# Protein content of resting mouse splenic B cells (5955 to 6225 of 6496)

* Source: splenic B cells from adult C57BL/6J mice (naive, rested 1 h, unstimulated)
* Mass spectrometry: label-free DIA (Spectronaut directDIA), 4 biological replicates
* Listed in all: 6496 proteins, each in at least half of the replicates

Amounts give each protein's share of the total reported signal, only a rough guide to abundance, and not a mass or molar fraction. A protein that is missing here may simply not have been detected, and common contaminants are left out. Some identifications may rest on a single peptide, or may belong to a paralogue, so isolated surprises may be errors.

rank	gene_name	name	amount (ppm)	found_in
5955	Pclaf	PCNA-associated factor	1.8	2/4
5956	Aktip	AKT-interacting protein	1.8	3/4
5957	Znf746	Zinc finger protein 746	1.8	3/4
5958	Eogt	EGF domain-specific O-linked N-acetylglucosamine transferase	1.8	3/4
5959	Lage3	EKC/KEOPS complex subunit Lage3	1.8	3/4
5960	Bcl2l11	Bcl-2-like protein 11	1.8	4/4
5961	Ift22	Intraflagellar transport protein 22 homolog	1.8	3/4
5962	Znf24	Zinc finger protein 24	1.8	4/4
5963	Fam104a	A2A6Family with sequence similarity 104, member A	1.8	4/4
5964	Gpr89	Golgi pH regulator	1.8	4/4
5965	Mettl23	Histone-arginine methyltransferase METTL23	1.8	4/4
5966	Itfg2	KICSTOR complex protein ITFG2	1.8	3/4
5967	Rbm12b1	RNA-binding protein 12B-A	1.8	3/4
5968	Ric1	Guanine nucleotide exchange factor subunit RIC1	1.8	3/4
5969	Commd8	COMM domain-containing protein 8	1.8	2/4
5970	Kif3b	Kinesin-like protein KIF3B	1.8	4/4
5971	Cemip2	Cell surface hyaluronidase	1.8	3/4
5972	Itpk1	Inositol-tetrakisphosphate 1-kinase	1.8	4/4
5973	P2ry10	Putative P2Y purinoceptor 10	1.8	4/4
5974	Peak1	Inactive tyrosine-protein kinase PEAK1	1.8	3/4
5975	Pcgf1	Polycomb group RING finger protein 1	1.8	2/4
5976	Oma1	Metalloendopeptidase OMA1, mitochondrial	1.8	3/4
5977	Map2k5	Dual specificity mitogen-activated protein kinase kinase 5	1.7	3/4
5978	Ormdl1	ORM1-like protein 1	1.7	2/4
5979	Fbxl18	E9F-box and leucine-rich repeat protein 18	1.7	3/4
5980	Sell	L-selectin	1.7	4/4
5981	Rbl1	Retinoblastoma-like protein 1	1.7	2/4
5982	Mon1a	Vacuolar fusion protein MON1 homolog A	1.7	4/4
5983	Fam210b	Protein FAM210B, mitochondrial	1.7	3/4
5984	Sema4b	Semaphorin-4B	1.7	2/4
5985	Nckipsd	NCK-interacting protein with SH3 domain	1.7	2/4
5986	Bfar	Bifunctional apoptosis regulator	1.7	4/4
5987	Tfdp1	Transcription factor Dp-1	1.7	4/4
5988	Plpp6	Polyisoprenoid diphosphate/phosphate phosphohydrolase PLPP6	1.7	4/4
5989	Cldnd1	Claudin domain-containing protein 1	1.7	4/4
5990	Aebp2	Zinc finger protein AEBP2	1.7	3/4
5991	Mtmr4	Phosphatidylinositol-3,5-bisphosphate 3-phosphatase MTMR4	1.7	2/4
5992	mt-Co3	Cytochrome c oxidase subunit 3	1.7	4/4
5993	Xiap	E3 ubiquitin-protein ligase XIAP	1.7	4/4
5994	Relch	RAB11-binding protein RELCH	1.7	2/4
5995	Pusl1	tRNA pseudouridine synthase-like 1	1.7	3/4
5996	Kidins220	A0A1Y7Kinase D-interacting substrate 220	1.7	3/4
5997	Tspan31	Tetraspanin-31	1.7	3/4
5998	Mzt2	Mitotic-spindle organizing protein 2	1.7	2/4
5999	Mib1	E3 ubiquitin-protein ligase MIB1	1.7	2/4
6000	Ubl3	Ubiquitin-like protein 3	1.7	4/4
6001	Hivep1	Zinc finger protein 40	1.7	3/4
6002	Q3TTL0	Uncharacterized protein C3orf38 homolog	1.6	4/4
6003	Rrn3	RNA polymerase I-specific transcription initiation factor RRN3	1.6	3/4
6004	Dolpp1	Dolichyldiphosphatase 1	1.6	3/4
6005	Abhd13	Protein ABHD13	1.6	3/4
6006	Nabp2	SOSS complex subunit B1	1.6	3/4
6007	Thy1	Thy-1 membrane glycoprotein	1.6	3/4
6008	Psen2	Presenilin-2	1.6	3/4
6009	Lyrm7	Complex III assembly factor LYRM7	1.6	4/4
6010	Tfb2m	Dimethyladenosine transferase 2, mitochondrial	1.6	3/4
6011	Mief1	Mitochondrial dynamics protein MID51	1.6	2/4
6012	Tfap4	Q9Activator protein 4	1.6	4/4
6013	Gem	GTP-binding protein GEM	1.6	4/4
6014	Gatm	Glycine amidinotransferase, mitochondrial	1.6	3/4
6015	Nuak2	NUAK family SNF1-like kinase 2	1.6	3/4
6016	Uck2	Uridine-cytidine kinase 2	1.6	3/4
6017	Rbbp9	Serine hydrolase RBBP9	1.6	3/4
6018	Otud5	OTU domain-containing protein 5	1.6	4/4
6019	Ttc14	Tetratricopeptide repeat protein 14	1.6	2/4
6020	Rhbdd1	Rhomboid-related protein 4	1.6	3/4
6021	Paat	ATPase PAAT	1.6	2/4
6022	S1pr4	Sphingosine 1-phosphate receptor 4	1.6	2/4
6023	Ppm1e	Protein phosphatase 1E	1.6	3/4
6024	Clip2	CAP-Gly domain-containing linker protein 2	1.6	4/4
6025	S100a4	Protein S100-A4	1.6	3/4
6026	Cdc26	Anaphase-promoting complex subunit CDC26	1.6	3/4
6027	Smad5	Mothers against decapentaplegic homolog 5	1.6	3/4
6028	Chic2	Cysteine-rich hydrophobic domain-containing protein 2	1.6	2/4
6029	Nckap1	Nck-associated protein 1	1.6	2/4
6030	Tomm22	Mitochondrial import receptor subunit TOM22 homolog	1.6	4/4
6031	Dpp8	Dipeptidyl peptidase 8	1.6	4/4
6032	Sft2d2	Vesicle transport protein SFT2B	1.6	3/4
6033	Clk2	Dual specificity protein kinase CLK2	1.6	2/4
6034	Rgs18	Regulator of G-protein signaling 18	1.6	2/4
6035	Tmem179b	Transmembrane protein 179B	1.6	2/4
6036	Eapp	E2F-associated phosphoprotein	1.6	3/4
6037	Lsm10	U7 snRNA-associated Sm-like protein LSm10	1.6	2/4
6038	Tor1aip2	Torsin-1A-interacting protein 2	1.5	3/4
6039	Upf3a	Q3UPF3 regulator of nonsense transcripts homolog A (Yeast)	1.5	4/4
6040	Egln1	Egl nine homolog 1	1.5	2/4
6041	Wdr41	WD repeat-containing protein 41	1.5	3/4
6042	Cdca7l	Cell division cycle-associated 7-like protein	1.5	3/4
6043	Q9CR55	UPF0547 protein C16orf87 homolog	1.5	4/4
6044	Ddb2	DNA damage-binding protein 2	1.5	4/4
6045	Nfkbie	NF-kappa-B inhibitor epsilon	1.5	4/4
6046	Pxmp4	Peroxisomal membrane protein 4	1.5	3/4
6047	Gbp4	Guanylate-binding protein 4	1.5	2/4
6048	Zrsr2	U2 small nuclear ribonucleoprotein auxiliary factor 35 kDa subunit-related protein 2	1.5	4/4
6049	Xaf1	XIAP-associated factor 1	1.5	3/4
6050	Tmem208	Transmembrane protein 208	1.5	2/4
6051	Gp1bb	Platelet glycoprotein Ib beta chain	1.5	4/4
6052	Cd274	Programmed cell death 1 ligand 1	1.5	4/4
6053	Tor4a	Torsin-4A	1.5	3/4
6054	Mrpl50	Large ribosomal subunit protein mL50	1.5	3/4
6055	Eps8	Epidermal growth factor receptor kinase substrate 8	1.5	3/4
6056	Scamp4	Secretory carrier-associated membrane protein 4	1.5	2/4
6057	Acox1	Peroxisomal acyl-coenzyme A oxidase 1	1.5	2/4
6058	Cerk	Ceramide kinase	1.5	4/4
6059	Itsn1	Intersectin-1	1.5	3/4
6060	Slfn9	Schlafen family member 9	1.5	2/4
6061	Dynlt3	Dynein light chain Tctex-type 3	1.5	4/4
6062	Itpkc	Inositol-trisphosphate 3-kinase C	1.5	3/4
6063	Utrn	E9Q6Utrophin	1.5	3/4
6064	Nfxl1	E9Q8Nuclear transcription factor, X-box binding-like 1	1.5	4/4
6065	Prorp	Mitochondrial ribonuclease P catalytic subunit	1.5	2/4
6066	R3hcc1	R3H and coiled-coil domain-containing protein 1	1.5	3/4
6067	Gorasp1	Golgi reassembly-stacking protein 1	1.5	3/4
6068	Naf1	H/ACA ribonucleoprotein complex non-core subunit NAF1	1.5	3/4
6069	Ecm1	Extracellular matrix protein 1	1.5	2/4
6070	Asb11	Ankyrin repeat and SOCS box protein 11	1.5	4/4
6071	Usp28	Ubiquitin carboxyl-terminal hydrolase 28	1.4	3/4
6072	Rbm4b	RNA-binding protein 4B	1.4	4/4
6073	Pde5a	cGMP-specific 3',5'-cyclic phosphodiesterase	1.4	4/4
6074	Evi2a	Protein EVI2A	1.4	4/4
6075	Sec22a	Vesicle-trafficking protein SEC22a	1.4	3/4
6076	Zng1	Zinc-regulated GTPase metalloprotein activator 1	1.4	2/4
6077	Blm	RecQ-like DNA helicase BLM	1.4	4/4
6078	Ppef2	Serine/threonine-protein phosphatase with EF-hands 2	1.4	2/4
6079	Stk11	Serine/threonine-protein kinase STK11	1.4	4/4
6080	Atp13a2	Polyamine-transporting ATPase 13A2	1.4	3/4
6081	Dnajc30	DnaJ homolog subfamily C member 30, mitochondrial	1.4	3/4
6082	Tjap1	Tight junction-associated protein 1	1.4	2/4
6083	Glrx5	Glutaredoxin-related protein 5, mitochondrial	1.4	4/4
6084	Nsl1	Kinetochore-associated protein NSL1 homolog	1.4	3/4
6085	Rnf115	E3 ubiquitin-protein ligase RNF115	1.4	4/4
6086	Zbtb40	Q571MKIAA0478 protein	1.4	2/4
6087	Aagab	Alpha- and gamma-adaptin-binding protein p34	1.4	3/4
6088	Mettl5	rRNA N(6)-adenosine-methyltransferase METTL5	1.4	3/4
6089	Zfand5	AN1-type zinc finger protein 5	1.4	3/4
6090	Ncoa7	Nuclear receptor coactivator 7	1.4	4/4
6091	Ube2l6	Ubiquitin/ISG15-conjugating enzyme E2 L6	1.4	3/4
6092	Sdr9c7	Short-chain dehydrogenase/reductase family 9C member 7	1.4	4/4
6093	Calhm6	Calcium homeostasis modulator protein 6	1.4	4/4
6094	Fundc1	FUN14 domain-containing protein 1	1.3	4/4
6095	Sacs	Sacsin	1.3	2/4
6096	S100a14	Protein S100-A14	1.3	4/4
6097	Pygo2	Q3Pygopus 2	1.3	3/4
6098	Mettl15	12S rRNA N(4)-cytidine methyltransferase METTL15	1.3	4/4
6099	Cenpi	Centromere protein I	1.3	4/4
6100	Ap1ar	AP1AR	1.3	3/4
6101	Ltb	Lymphotoxin-beta	1.3	4/4
6102	Tsc22d2	TSC22 domain family protein 2	1.3	3/4
6103	Tbc1d23	TBC1 domain family member 23	1.3	3/4
6104	Alkbh8	tRNA (carboxymethyluridine(34)-5-O)-methyltransferase ALKBH8	1.3	3/4
6105	Lrrc7	Leucine-rich repeat-containing protein 7	1.3	2/4
6106	Leprot	Leptin receptor gene-related protein	1.3	4/4
6107	Q922C1	Uncharacterized protein C19orf44 homolog	1.3	3/4
6108	Slc25a35	Solute carrier family 25 member 35	1.3	3/4
6109	Bend3	BEN domain-containing protein 3	1.3	2/4
6110	Gnaq	Guanine nucleotide-binding protein G(q) subunit alpha	1.3	2/4
6111	Sesn3	Sestrin-3	1.3	2/4
6112	Mapda	N6-Methyl-AMP deaminase	1.3	3/4
6113	Srebf2	Sterol regulatory element-binding protein 2	1.3	3/4
6114	Slx4	Structure-specific endonuclease subunit SLX4	1.3	4/4
6115	Spata2	Spermatogenesis-associated protein 2	1.3	4/4
6116	Hps1	BLOC-3 complex member HPS1	1.3	4/4
6117	Trim35	E3 ubiquitin-protein ligase TRIM35	1.2	3/4
6118	Icoslg	ICOS ligand	1.2	2/4
6119	Arf2	ADP-ribosylation factor 2	1.2	3/4
6120	Nudt18	8-oxo-dGDP phosphatase NUDT18	1.2	3/4
6121	Gucy2d	Guanylate cyclase D	1.2	2/4
6122	Fhl1	Four and a half LIM domains protein 1	1.2	3/4
6123	Cyp4a12b	Cytochrome P450 4A12B	1.2	2/4
6124	Ttyh3	Protein tweety homolog 3	1.2	4/4
6125	Arfip2	Arfaptin-2	1.2	4/4
6126	Itgav	Integrin alpha-V	1.2	4/4
6127	Lmtk2	Serine/threonine-protein kinase LMTK2	1.2	2/4
6128	Pisd	Phosphatidylserine decarboxylase proenzyme, mitochondrial	1.2	2/4
6129	Cmc1	COX assembly mitochondrial protein homolog	1.2	2/4
6130	Mkrn1	E3 ubiquitin-protein ligase makorin-1	1.2	4/4
6131	P01741	Ig heavy chain V region	1.2	3/4
6132	Gpatch2l	G patch domain-containing protein 2-like	1.2	3/4
6133	Tagln3	Transgelin-3	1.2	4/4
6134	Tmem161a	Transmembrane protein 161A	1.2	3/4
6135	Zbtb4	Zinc finger and BTB domain-containing protein 4	1.2	3/4
6136	Alas1	5-aminolevulinate synthase, non-specific, mitochondrial	1.2	2/4
6137	Fem1aa	Protein fem-1 homolog A-A	1.2	4/4
6138	Nthl1	Endonuclease III-like protein 1	1.2	3/4
6139	Slc12a2	Solute carrier family 12 member 2	1.2	3/4
6140	Sytl4	Synaptotagmin-like protein 4	1.2	2/4
6141	Cry1	Cryptochrome-1	1.2	3/4
6142	Cbx6	Chromobox protein homolog 6	1.2	4/4
6143	Tmco4	Transmembrane and coiled-coil domain-containing protein 4	1.1	3/4
6144	Rpap2	Putative RNA polymerase II subunit B1 CTD phosphatase Rpap2	1.1	2/4
6145	Gins1	DNA replication complex GINS protein PSF1	1.1	3/4
6146	Ercc6	DNA excision repair protein ERCC-6	1.1	2/4
6147	Aurkb	Aurora kinase B	1.1	2/4
6148	Gpr18	N-arachidonyl glycine receptor	1.1	3/4
6149	Ice2	Little elongation complex subunit 2	1.1	2/4
6150	Mutyh	Adenine DNA glycosylase	1.1	3/4
6151	Apobec1	C->U-editing enzyme APOBEC-1	1.1	2/4
6152	Znf335	Zinc finger protein 335	1.1	3/4
6153	Smim8	Small integral membrane protein 8	1.1	2/4
6154	Mbnl3	Muscleblind-like protein 3	1.1	4/4
6155	Atad5	ATPase family AAA domain-containing protein 5	1.1	3/4
6156	Ptdss2	Phosphatidylserine synthase 2	1.1	3/4
6157	Ndufb1	NADH dehydrogenase [ubiquinone] 1 beta subcomplex subunit 1	1.1	3/4
6158	Serpinf1	Pigment epithelium-derived factor	1.1	2/4
6159	Zfp809	Zinc finger protein 809	1.1	2/4
6160	Creg1	Protein CREG1	1.1	3/4
6161	Mtatp6	ATP synthase F(0) complex subunit a	1	4/4
6162	Chaf1b	Chromatin assembly factor 1 subunit B	1	2/4
6163	P01746	Ig heavy chain V region 93G7	1	3/4
6164	Gxylt1	Glucoside xylosyltransferase 1	1	3/4
6165	Notch2	Neurogenic locus notch homolog protein 2	1	3/4
6166	Derl3	Derlin-3	1	3/4
6167	Ilrun	Protein ILRUN	1	3/4
6168	Llgl2	LLGL scribble cell polarity complex component 2	1	3/4
6169	Golga1	Golgin subfamily A member 1	1	4/4
6170	Naa80	N-alpha-acetyltransferase 80	1	3/4
6171	Txndc16	Thioredoxin domain-containing protein 16	1	3/4
6172	Camsap2	Calmodulin-regulated spectrin-associated protein 2	1	2/4
6173	Tmem260	Protein O-mannosyl-transferase TMEM260	1	3/4
6174	Selenok	Selenoprotein K	1	4/4
6175	Kctd1	BTB/POZ domain-containing protein KCTD1	0.99	3/4
6176	Tyw3	tRNA wybutosine-synthesizing protein 3 homolog	0.99	4/4
6177	Ppp1r13b	Apoptosis-stimulating of p53 protein 1	0.99	3/4
6178	Cdc45	Cell division control protein 45 homolog	0.99	3/4
6179	Cxcr5	C-X-C chemokine receptor type 5	0.99	4/4
6180	Gpat4	Glycerol-3-phosphate acyltransferase 4	0.99	2/4
6181	Abca9	ATP-binding cassette sub-family A member 9	0.98	2/4
6182	Cdk10	Cyclin-dependent kinase 10	0.98	2/4
6183	Bst1	ADP-ribosyl cyclase/cyclic ADP-ribose hydrolase 2	0.98	3/4
6184	Fam174c	Protein FAM174C	0.97	2/4
6185	Agpat5	1-acyl-sn-glycerol-3-phosphate acyltransferase epsilon	0.97	3/4
6186	Axin1	Axin-1	0.97	3/4
6187	Hace1	E3 ubiquitin-protein ligase HACE1	0.97	3/4
6188	Bin3	Bridging integrator 3	0.96	3/4
6189	Scimp	SLP adapter and CSK-interacting membrane protein	0.96	3/4
6190	Polg2	DNA polymerase subunit gamma-2	0.95	2/4
6191	Scin	Scinderin	0.95	2/4
6192	Rnf130	E3 ubiquitin-protein ligase RNF130	0.95	2/4
6193	Mcpt8	Mast cell protease 8	0.95	3/4
6194	Wasl	Actin nucleation-promoting factor WASL	0.94	2/4
6195	Tmem39b	Transmembrane protein 39B	0.94	4/4
6196	Tmem65	Transmembrane protein 65	0.94	3/4
6197	Ptrhd1	Putative peptidyl-tRNA hydrolase PTRHD1	0.93	2/4
6198	Eef1akmt1	EEF1A lysine methyltransferase 1	0.93	3/4
6199	Tmem104	Transmembrane protein 104	0.93	2/4
6200	Trmt44	Probable tRNA (uracil-O(2)-)-methyltransferase	0.93	3/4
6201	Mgme1	Mitochondrial genome maintenance exonuclease 1	0.92	2/4
6202	Ifit2	Interferon-induced protein with tetratricopeptide repeats 2	0.92	2/4
6203	Stau2	Double-stranded RNA-binding protein Staufen homolog 2	0.91	2/4
6204	Csdc2	Cold shock domain-containing protein C2	0.91	2/4
6205	Baiap2	BAR/IMD domain-containing adapter protein 2	0.9	3/4
6206	Haus7	HAUS augmin-like complex subunit 7	0.9	3/4
6207	Nat9	Alpha/beta-tubulin-N-acetyltransferase 9	0.89	2/4
6208	Hdac5	Histone deacetylase 5	0.89	2/4
6209	Rmi1	RecQ-mediated genome instability protein 1	0.88	3/4
6210	Pycr1	Pyrroline-5-carboxylate reductase 1, mitochondrial	0.88	2/4
6211	Alpl	Alkaline phosphatase, tissue-nonspecific isozyme	0.88	3/4
6212	Nudt15	Nucleotide triphosphate diphosphatase NUDT15	0.88	3/4
6213	Cnep1r1	Nuclear envelope phosphatase-regulatory subunit 1	0.88	3/4
6214	Zfp646	Zinc finger protein 646	0.88	3/4
6215	Nek1	Serine/threonine-protein kinase Nek1	0.87	2/4
6216	Chil3	Chitinase-like protein 3	0.87	2/4
6217	Dsn1	Kinetochore-associated protein DSN1 homolog	0.86	2/4
6218	Gramd1a	Protein Aster-A	0.86	2/4
6219	Slc44a1	Choline transporter-like protein 1	0.85	2/4
6220	Bpgm	Bisphosphoglycerate mutase	0.85	3/4
6221	Tom1l2	TOM1-like protein 2	0.85	3/4
6222	Slc39a7	Zinc transporter SLC39A7	0.85	2/4
6223	Rnf13	E3 ubiquitin-protein ligase RNF13	0.85	3/4
6224	Rmi2	RecQ-mediated genome instability protein 2	0.85	4/4
6225	Tchp	Trichoplein keratin filament-binding protein	0.84	3/4